## Oryza sativa LOC_Os11g18730, Beta-D-xylosidase

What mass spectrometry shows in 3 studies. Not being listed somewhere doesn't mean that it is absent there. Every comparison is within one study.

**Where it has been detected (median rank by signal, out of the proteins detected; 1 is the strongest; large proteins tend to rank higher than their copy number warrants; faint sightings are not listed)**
  leaf — #890 of 7500 (3 studies, 610 to 2500)
  seed — #3800 of 6000 (1 study)

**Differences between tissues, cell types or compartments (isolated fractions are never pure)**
  seed vs leaf, in Oryza sativa: 2.2× lower (n=3)